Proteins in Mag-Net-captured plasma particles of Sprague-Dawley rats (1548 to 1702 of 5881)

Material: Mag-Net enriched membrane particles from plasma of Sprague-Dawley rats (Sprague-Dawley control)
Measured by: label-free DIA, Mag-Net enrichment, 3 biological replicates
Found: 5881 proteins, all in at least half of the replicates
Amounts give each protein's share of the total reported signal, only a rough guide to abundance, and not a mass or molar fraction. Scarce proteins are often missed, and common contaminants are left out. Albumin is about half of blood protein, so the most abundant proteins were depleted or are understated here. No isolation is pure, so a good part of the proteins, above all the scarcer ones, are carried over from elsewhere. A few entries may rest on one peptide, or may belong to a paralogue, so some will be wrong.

{"gene": "Sec61b", "protein_name": "Protein transport protein Sec61 subunit beta", "abundance (ppm)": 36}
{"gene": "Rps2", "protein_name": "Small ribosomal subunit protein uS5", "abundance (ppm)": 36}
{"gene": "Grk6", "protein_name": "G protein-coupled receptor kinase 6", "abundance (ppm)": 36}
{"gene": "Ndufa12", "protein_name": "NADH dehydrogenase [ubiquinone] 1 alpha subcomplex subunit 12", "abundance (ppm)": 36}
{"gene": "Aldh1l1", "protein_name": "Cytosolic 10-formyltetrahydrofolate dehydrogenase", "abundance (ppm)": 36}
{"gene": "Tmem43", "protein_name": "Transmembrane protein 43", "abundance (ppm)": 36}
{"gene": "Blmh", "protein_name": "Bleomycin hydrolase", "abundance (ppm)": 36}
{"gene": "Arpin", "protein_name": "Arpin", "abundance (ppm)": 36}
{"gene": "ENSRNOG00000069249", "protein_name": "Ig-like domain-containing protein", "abundance (ppm)": 36}
{"gene": "Lrrc66", "protein_name": "Leucine-rich repeat-containing protein 66", "abundance (ppm)": 36}
{"gene": "Ptpn6", "protein_name": "Tyrosine-protein phosphatase non-receptor type 6", "abundance (ppm)": 36}
{"gene": "Ccs", "protein_name": "Copper chaperone for superoxide dismutase", "abundance (ppm)": 36}
{"gene": "Etfdh", "protein_name": "Electron transfer flavoprotein-ubiquinone oxidoreductase, mitochondrial", "abundance (ppm)": 36}
{"gene": "Serpinb2", "protein_name": "Plasminogen activator inhibitor 2 type A", "abundance (ppm)": 36}
{"gene": "Emc8", "protein_name": "ER membrane protein complex subunit 8", "abundance (ppm)": 36}
{"gene": "Fmod", "protein_name": "Fibromodulin", "abundance (ppm)": 36}
{"gene": "Pfdn5", "protein_name": "Prefoldin subunit 5", "abundance (ppm)": 36}
{"gene": "Rps6", "protein_name": "Small ribosomal subunit protein eS6", "abundance (ppm)": 36}
{"gene": "Rheb", "protein_name": "GTP-binding protein Rheb", "abundance (ppm)": 36}
{"gene": "Plec", "protein_name": "Plectin", "abundance (ppm)": 36}
{"gene": "Arl6ip1", "protein_name": "ADP-ribosylation factor like GTPase 6 interacting protein 1", "abundance (ppm)": 36}
{"gene": "Mogs", "protein_name": "Mannosyl-oligosaccharide glucosidase", "abundance (ppm)": 36}
{"gene": "Ncln", "protein_name": "BOS complex subunit NCLN", "abundance (ppm)": 36}
{"gene": "Timd4", "protein_name": "T-cell immunoglobulin and mucin domain containing 4", "abundance (ppm)": 36}
{"gene": "Rad23b", "protein_name": "UV excision repair protein RAD23 homolog B", "abundance (ppm)": 35}
{"gene": "Erlin2", "protein_name": "Erlin-2", "abundance (ppm)": 35}
{"gene": "Smpd2", "protein_name": "Sphingomyelin phosphodiesterase 2", "abundance (ppm)": 35}
{"gene": "Proser2", "protein_name": "Proline and serine rich 2", "abundance (ppm)": 35}
{"gene": "Cept1", "protein_name": "Choline/ethanolaminephosphotransferase 1", "abundance (ppm)": 35}
{"gene": "Nt5dc2", "protein_name": "5'-nucleotidase domain-containing protein 2", "abundance (ppm)": 35}
{"gene": "Ctnnd1", "protein_name": "Catenin delta 1", "abundance (ppm)": 35}
{"gene": "Alg2", "protein_name": "Alpha-1,3/1,6-mannosyltransferase ALG2", "abundance (ppm)": 35}
{"gene": "Nub1", "protein_name": "Negative regulator of ubiquitin-like proteins 1", "abundance (ppm)": 35}
{"gene": "Vps26a", "protein_name": "Vacuolar protein sorting-associated protein 26A", "abundance (ppm)": 35}
{"gene": "Wdfy3", "protein_name": "WD repeat and FYVE domain containing 3", "abundance (ppm)": 35}
{"gene": "Tbcd", "protein_name": "Tubulin-specific chaperone D", "abundance (ppm)": 35}
{"gene": "ENSRNOG00000065855", "protein_name": "Ig-like domain-containing protein", "abundance (ppm)": 35}
{"gene": "Aldh6a1", "protein_name": "Methylmalonate-semialdehyde/malonate-semialdehyde dehydrogenase [acylating], mitochondrial", "abundance (ppm)": 35}
{"gene": "Man2a2", "protein_name": "Alpha-mannosidase", "abundance (ppm)": 35}
{"gene": "Ppfia1", "protein_name": "PTPRF interacting protein alpha 1", "abundance (ppm)": 35}
{"gene": "Tmed4", "protein_name": "Transmembrane p24 trafficking protein 4", "abundance (ppm)": 35}
{"gene": "Cox6a1", "protein_name": "Cytochrome c oxidase subunit 6A1, mitochondrial", "abundance (ppm)": 35}
{"gene": "Uxs1", "protein_name": "UDP-glucuronic acid decarboxylase 1", "abundance (ppm)": 35}
{"gene": "Lipa", "protein_name": "Lysosomal acid lipase/cholesteryl ester hydrolase", "abundance (ppm)": 35}
{"gene": "Prkacb", "protein_name": "cAMP-dependent protein kinase catalytic subunit beta", "abundance (ppm)": 35}
{"gene": "Xpnpep2", "protein_name": "Xaa-Pro aminopeptidase 2", "abundance (ppm)": 35}
{"gene": "Vps4a", "protein_name": "Vacuolar protein sorting-associated protein 4A", "abundance (ppm)": 35}
{"gene": "Sdha", "protein_name": "Succinate dehydrogenase [ubiquinone] flavoprotein subunit, mitochondrial", "abundance (ppm)": 35}
{"gene": "Nsdhl", "protein_name": "Sterol-4-alpha-carboxylate 3-dehydrogenase, decarboxylating", "abundance (ppm)": 35}
{"gene": "Stxbp3", "protein_name": "Syntaxin binding protein 3", "abundance (ppm)": 35}
{"gene": "Niban1", "protein_name": "Protein Niban 1", "abundance (ppm)": 35}
{"gene": "Arhgef7", "protein_name": "Rho guanine nucleotide exchange factor 7", "abundance (ppm)": 35}
{"gene": "Arfip1", "protein_name": "Arfaptin-1", "abundance (ppm)": 35}
{"gene": "ENSRNOG00000070189", "protein_name": "Ig-like domain-containing protein", "abundance (ppm)": 34}
{"gene": "Itpr1", "protein_name": "Inositol 1,4,5-trisphosphate-gated calcium channel ITPR1", "abundance (ppm)": 34}
{"gene": "Cd59", "protein_name": "CD59 glycoprotein", "abundance (ppm)": 34}
{"gene": "F2rl2", "protein_name": "Proteinase-activated receptor 3", "abundance (ppm)": 34}
{"gene": "Bmp1", "protein_name": "Metalloendopeptidase", "abundance (ppm)": 34}
{"gene": "Atl2", "protein_name": "Atlastin GTPase 2", "abundance (ppm)": 34}
{"gene": "Nipsnap3a", "protein_name": "Nipsnap homolog 3B", "abundance (ppm)": 34}
{"gene": "Hook3", "protein_name": "Hook microtubule-tethering protein 3", "abundance (ppm)": 34}
{"gene": "Glul", "protein_name": "Glutamine synthetase", "abundance (ppm)": 34}
{"gene": "Tmem40", "protein_name": "Transmembrane protein 40", "abundance (ppm)": 34}
{"gene": "Tprg1l", "protein_name": "Tumor protein p63-regulated gene 1-like protein", "abundance (ppm)": 34}
{"gene": "Rps9", "protein_name": "Small ribosomal subunit protein uS4", "abundance (ppm)": 34}
{"gene": "Scyl1", "protein_name": "N-terminal kinase-like protein", "abundance (ppm)": 34}
{"gene": "Sdhb", "protein_name": "Succinate dehydrogenase [ubiquinone] iron-sulfur subunit, mitochondrial", "abundance (ppm)": 34}
{"gene": "Itm2b", "protein_name": "Integral membrane protein 2B", "abundance (ppm)": 34}
{"gene": "Uaca", "protein_name": "Uveal autoantigen with coiled-coil domains and ankyrin repeats", "abundance (ppm)": 34}
{"gene": "Ttgn1", "protein_name": "Trans-Golgi network integral membrane protein TGN38", "abundance (ppm)": 34}
{"gene": "Madd", "protein_name": "MAP kinase-activating death domain protein", "abundance (ppm)": 34}
{"gene": "Apobr", "protein_name": "Apolipoprotein B receptor", "abundance (ppm)": 34}
{"gene": "Dsc2", "protein_name": "Desmocollin 2", "abundance (ppm)": 34}
{"gene": "Trem2", "protein_name": "Triggering receptor expressed on myeloid cells 2", "abundance (ppm)": 34}
{"gene": "Gsdmd", "protein_name": "Gasdermin D", "abundance (ppm)": 34}
{"gene": "Trappc1", "protein_name": "Trafficking protein particle complex subunit 1", "abundance (ppm)": 34}
{"gene": "Atg4b", "protein_name": "Cysteine protease ATG4B", "abundance (ppm)": 34}
{"gene": "Esyt2", "protein_name": "Extended synaptotagmin 2", "abundance (ppm)": 34}
{"gene": "Eci1", "protein_name": "Enoyl-CoA delta isomerase 1, mitochondrial", "abundance (ppm)": 34}
{"gene": "ENSRNOG00000064041", "protein_name": "Ig-like domain-containing protein", "abundance (ppm)": 34}
{"gene": "Lypla2", "protein_name": "Acyl-protein thioesterase 2", "abundance (ppm)": 34}
{"gene": "Stxbp1", "protein_name": "Syntaxin-binding protein 1", "abundance (ppm)": 34}
{"gene": "Washc4", "protein_name": "WASH complex subunit 4", "abundance (ppm)": 34}
{"gene": "Acaa1a", "protein_name": "3-ketoacyl-CoA thiolase A, peroxisomal", "abundance (ppm)": 34}
{"gene": "LOC686143", "protein_name": "Similar to keratinocytes proline-rich protein", "abundance (ppm)": 33}
{"gene": "Mpst", "protein_name": "3-mercaptopyruvate sulfurtransferase", "abundance (ppm)": 33}
{"gene": "Exoc3l2", "protein_name": "Exocyst complex component 3-like 2", "abundance (ppm)": 33}
{"gene": "Stxbp5", "protein_name": "Syntaxin-binding protein 5", "abundance (ppm)": 33}
{"gene": "Tom1l2", "protein_name": "Target of myb1 like 2 membrane trafficking protein", "abundance (ppm)": 33}
{"gene": "Septin5", "protein_name": "Septin-5", "abundance (ppm)": 33}
{"gene": "Psma8", "protein_name": "Proteasome subunit alpha type", "abundance (ppm)": 33}
{"gene": "Rpl10a", "protein_name": "Large ribosomal subunit protein uL1", "abundance (ppm)": 33}
{"gene": "Bola2", "protein_name": "BolA family member 2, pseudogene 1", "abundance (ppm)": 33}
{"gene": "Emc2", "protein_name": "ER membrane protein complex subunit 2", "abundance (ppm)": 33}
{"gene": "Acsl4", "protein_name": "Long-chain-fatty-acid--CoA ligase 4", "abundance (ppm)": 33}
{"gene": "Srpra", "protein_name": "SRP receptor subunit alpha", "abundance (ppm)": 33}
{"gene": "Cast", "protein_name": "Calpastatin", "abundance (ppm)": 33}
{"gene": "Wdr77", "protein_name": "Methylosome protein WDR77", "abundance (ppm)": 33}
{"gene": "Gca", "protein_name": "Grancalcin", "abundance (ppm)": 33}
{"gene": "Ctsd", "protein_name": "Cathepsin D", "abundance (ppm)": 33}
{"gene": "Numb", "protein_name": "Protein numb homolog", "abundance (ppm)": 33}
{"gene": "Madcam1", "protein_name": "Mucosal addressin cell adhesion molecule 1", "abundance (ppm)": 33}
{"gene": "Olfml3", "protein_name": "Olfactomedin-like protein 3", "abundance (ppm)": 33}
{"gene": "ENSRNOG00000062608", "protein_name": "Ig-like domain-containing protein", "abundance (ppm)": 33}
{"gene": "Brcc3", "protein_name": "Lys-63-specific deubiquitinase BRCC36", "abundance (ppm)": 33}
{"gene": "Srprb", "protein_name": "Signal recognition particle receptor subunit beta", "abundance (ppm)": 33}
{"gene": "Cd200r1", "protein_name": "Cell surface glycoprotein CD200 receptor 1", "abundance (ppm)": 33}
{"gene": "Golgb1", "protein_name": "Golgin B1", "abundance (ppm)": 33}
{"gene": "Ncstn", "protein_name": "Nicastrin", "abundance (ppm)": 33}
{"gene": "Rad23a", "protein_name": "UV excision repair protein RAD23", "abundance (ppm)": 33}
{"gene": "Cdh5", "protein_name": "Cadherin 5", "abundance (ppm)": 33}
{"gene": "Ostc", "protein_name": "Oligosaccharyltransferase complex subunit OSTC", "abundance (ppm)": 33}
{"gene": "ENSRNOG00000070247", "protein_name": "Ig-like domain-containing protein", "abundance (ppm)": 33}
{"gene": "Tmem163", "protein_name": "Transmembrane protein 163", "abundance (ppm)": 33}
{"gene": "Ptp4a1", "protein_name": "Protein tyrosine phosphatase type IVA 1", "abundance (ppm)": 33}
{"gene": "Otud7b", "protein_name": "ubiquitinyl hydrolase 1", "abundance (ppm)": 33}
{"gene": "Dclk2", "protein_name": "Serine/threonine-protein kinase DCLK2", "abundance (ppm)": 33}
{"gene": "Ranbp1", "protein_name": "RAN binding protein 1", "abundance (ppm)": 33}
{"gene": "Sez6", "protein_name": "Seizure related 6 homolog", "abundance (ppm)": 33}
{"gene": "Tbc1d1", "protein_name": "TBC1 domain family member 1", "abundance (ppm)": 33}
{"gene": "Heatr5a", "protein_name": "HEAT repeat containing 5A", "abundance (ppm)": 32}
{"gene": "Nckap1l", "protein_name": "NCK associated protein 1 like", "abundance (ppm)": 32}
{"gene": "Ksr1", "protein_name": "non-specific serine/threonine protein kinase", "abundance (ppm)": 32}
{"gene": "Lcp1", "protein_name": "Lymphocyte cytosolic protein 1", "abundance (ppm)": 32}
{"gene": "Gsr", "protein_name": "Glutathione reductase", "abundance (ppm)": 32}
{"gene": "Stx4", "protein_name": "Syntaxin-4", "abundance (ppm)": 32}
{"gene": "Itch", "protein_name": "E3 ubiquitin-protein ligase", "abundance (ppm)": 32}
{"gene": "Man2a1", "protein_name": "Alpha-mannosidase 2", "abundance (ppm)": 32}
{"gene": "Cnpy2", "protein_name": "Canopy FGF signaling regulator 2", "abundance (ppm)": 32}
{"gene": "Echdc1", "protein_name": "Ethylmalonyl-CoA decarboxylase", "abundance (ppm)": 32}
{"gene": "Rtcb", "protein_name": "RNA-splicing ligase RtcB homolog", "abundance (ppm)": 32}
{"gene": "Cab39", "protein_name": "Calcium binding protein 39", "abundance (ppm)": 32}
{"gene": "Dynlrb1", "protein_name": "Dynein light chain roadblock-type 1", "abundance (ppm)": 32}
{"gene": "Tm9sf4", "protein_name": "Transmembrane 9 superfamily member 4", "abundance (ppm)": 32}
{"gene": "Ap2a2", "protein_name": "AP-2 complex subunit alpha-2", "abundance (ppm)": 32}
{"gene": "Pdgfrb", "protein_name": "Platelet-derived growth factor receptor beta", "abundance (ppm)": 32}
{"gene": "Cib1", "protein_name": "Calcium and integrin-binding protein 1", "abundance (ppm)": 32}
{"gene": "Ermp1", "protein_name": "Endoplasmic reticulum metallopeptidase 1", "abundance (ppm)": 32}
{"gene": "Wwp2", "protein_name": "E3 ubiquitin-protein ligase", "abundance (ppm)": 32}
{"gene": "Ier3ip1", "protein_name": "Immediate early response 3-interacting protein 1", "abundance (ppm)": 32}
{"gene": "Psmd5", "protein_name": "26S proteasome non-ATPase regulatory subunit 5", "abundance (ppm)": 32}
{"gene": "Pon2", "protein_name": "Serum paraoxonase/arylesterase 2", "abundance (ppm)": 32}
{"gene": "Cox7c", "protein_name": "Cytochrome c oxidase subunit 7C, mitochondrial", "abundance (ppm)": 32}
{"gene": "Lonp1", "protein_name": "Lon protease homolog, mitochondrial", "abundance (ppm)": 32}
{"gene": "Aldh18a1", "protein_name": "Delta-1-pyrroline-5-carboxylate synthase", "abundance (ppm)": 32}
{"gene": "Emd", "protein_name": "Emerin", "abundance (ppm)": 32}
{"gene": "Hps1", "protein_name": "HPS1, biogenesis of lysosomal organelles complex 3 subunit 1", "abundance (ppm)": 32}
{"gene": "Ptbp3", "protein_name": "Polypyrimidine tract-binding protein 3", "abundance (ppm)": 32}
{"gene": "Uba6", "protein_name": "E1 ubiquitin-activating enzyme", "abundance (ppm)": 32}
{"gene": "Ank1", "protein_name": "Ankyrin 1", "abundance (ppm)": 32}
{"gene": "Vps52", "protein_name": "Vacuolar protein sorting-associated protein 52 homolog", "abundance (ppm)": 32}
{"gene": "Dhcr7", "protein_name": "7-dehydrocholesterol reductase", "abundance (ppm)": 32}
{"gene": "Ndufv2", "protein_name": "NADH dehydrogenase [ubiquinone] flavoprotein 2, mitochondrial", "abundance (ppm)": 32}
{"gene": "Exoc4", "protein_name": "Exocyst complex component 4", "abundance (ppm)": 32}
{"gene": "Mtdh", "protein_name": "Protein LYRIC", "abundance (ppm)": 32}